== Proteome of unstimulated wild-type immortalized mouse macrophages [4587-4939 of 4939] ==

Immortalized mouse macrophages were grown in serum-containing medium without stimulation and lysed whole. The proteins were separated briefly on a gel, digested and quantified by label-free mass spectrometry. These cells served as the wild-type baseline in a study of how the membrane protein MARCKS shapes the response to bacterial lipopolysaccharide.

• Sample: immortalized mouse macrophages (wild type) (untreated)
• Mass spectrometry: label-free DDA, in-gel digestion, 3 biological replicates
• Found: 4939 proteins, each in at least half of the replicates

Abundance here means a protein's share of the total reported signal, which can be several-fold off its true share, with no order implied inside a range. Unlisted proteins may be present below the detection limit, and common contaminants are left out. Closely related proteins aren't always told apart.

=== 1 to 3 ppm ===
Abcc3; Abcg1; Abi2; Actr8; Adgrl2; Akap9; Alas1; Ammecr1; Ankrd13a; Ankrd54; Ankzf1; Ap4s1; Arl6ip1; Asb6; Atp6v0a2.
Atpaf1; B4galt5; Bcas3; Bloc1s6; Bod1l; Bora; Cactin; Cd2bp2; Cd81; Cdca7; Cdk5rap1; Cenatac; Chuk; Cks2; Cnpy4.
Cntn1; Crcp; Csad; Ctcf; Ddx28; Dtnbp1; Dvl2; Eif1b; Eps8; Esrra; Ess2; Etnk1; Evi5; Fam20c; Fbxo30.
Fbxw8; Fdft1; Filip1l; Fndc3a; Gemin8; Ggcx; Gnptab; Gpat4; Gpatch8; Gpr89; Gpsm2; Hdac3; Hdac4; Hdgfl2; Hif1an.
Hltf; Il1rap; Ino80c; Inpp4b; Isca1; Kansl2; Kcmf1; Kctd5; Kiaa0513; Kif13a; Lrmda; Lrrc8d; Map3k7; Mapkapk3; Mau2.
Med28; Mfn1; Mgat1; Mitd1; Mlycd; Mpc2; Mrpl50; Mtcl2; Mtmr1; Mtmr14; Myo7a; N4bp1; Ndc80; Ndufv3; Nfya.
Nlrc4; Nme6; Odc1; Pafah2; Pank2; Parp10; Pclaf; Pdcd2l; Peak1; Pkmyt1; Plcg1; Pofut2; Prag1; Prrc2b; Ptk2.
Ptpn9; Qpctl; Qsox2; Rbck1; Rbm45; Rc3h1; Rcc1l; Rdh14; Reep4; Rgs14; Ripk2; Rpe; Rpusd4; Rybp; Scoc.
Sec14l1; Slc27a1; Slc27a4; Smyd2; Snip1; Ssna1; Stx2; Sun1; Suv39h1; Syf2; Tada1; Tagln; Tbp; Tdrd3; Thg1l.
Timm17a; Tle3; Tln2; Tmem106a; Tmem115; Tmem164; Tmem186; Tmem260; Tnf; Tpcn1; Tpst2; Trappc6a; Ttl; Ubp1; Usp1.
Usp3; Usp34; Usp45; Wdr37; Xylb; Zfp36l2; Znf148; Znf24; Znf281; Znf330; Znf385a; Znf830; Zswim8.

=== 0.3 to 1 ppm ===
Acbd5; Acsf3; Aebp2; Akap13; Akap8l; Ap4e1; Arhgap19; Arhgef39; Arl6; Armc5; B3galt6; B3gat3; Bap1; Bend3; Brd3; Brd7; Cask; Casp4; Casp9; Cep63; Cep78; Ckap2; Cks1b; Cnbp; Cnnm3; Cnp; Cradd; Cxcr4; Decr2.
Dna2; Dock5; Dus1l; E2f4; Edrf1; Eif4enif1; Elf1; Entpd5; Ercc4; F8a1; Fam118b; Fam241a; Ferry3; Fez2; Fra10ac1; Frmd4a; G6pc3; Gcfc2; Gemin7; Gigyf1; Gorasp1; Gramd4; Grk6; Gtpbp8; Hdac10; Helz; Hps6; Idnk; Inip.
Itpr2; Jmy; Kctd10; Klc4; Kmt2d; Kptn; Mad2l1bp; Manbal; Mapk7; Mcrip2; Mecp2; Med14; Men1; Mettl14; Mlf2; Mocs1; Mphosph8; Mrtfa; Mvk; Mzt2; Nabp2; Ncaph2; Nelfe; Neurl2; Nfrkb; Nme3; Nme7; Nopchap1; Nsrp1.
Otud5; Pars2; Paxip1; Pdss1; Pex1; Pgap1; Phip; Pias1; Pias4; Pik3cd; Ppp1r12c; Ppp2cb; Ppp3r1; Transmembrane protein C16orf54 homolog (Q8C708); UPF0415 protein C7orf25 homolog (Q91WD4); R3hcc1; Rab3d; Rad17; Radx; Rassf5; Rbm12b2; Sdhaf2; Selenoi; Serf2; Sh3bp2; Skp2; Slc15a3; Slc25a51; Slc26a11.
Slc29a3; Slc38a10; Slc43a2; Slc50a1; Slc7a6; Smg5; Smg7; Sorl1; Spg7; Spin1; Spty2d1; Stard3; Stat2; Stim1; Stk11ip; Tasor; Tbc1d1; Timm10; Tlk1; Tlr9; Tma7; Tmem38b; Tmf1; Trmt10a; Trub2; Tubgcp6; Twnk; Txnrd3; Tysnd1.
Usp28; Vps37a; Wipi2; Wrap53; Yeats4; Yju2; Zc3h13; Zfp91; Zgpat; Zmiz1; Znf771.

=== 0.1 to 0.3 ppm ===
Alkbh6; Ankh; Capn7; Cdca3; Ep400; Fndc3b; Gbp3; Ibtk; Ing5; Katnb1.
Lsm11; Melk; Mgat4b; Nus1; Oasl2; Plcl2; Ptgs2; Protein Njmu-R1 (Q9CYI0); Rbfox2; Rfx1.
Rpap2; Taf1; Tasor2; Tmem106b; Tmem9; Tpst1; Triobp; Yipf6; Zfyve16; Znf346.

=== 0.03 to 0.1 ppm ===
Ctnnb1; Custos; Itprid2; Repin1.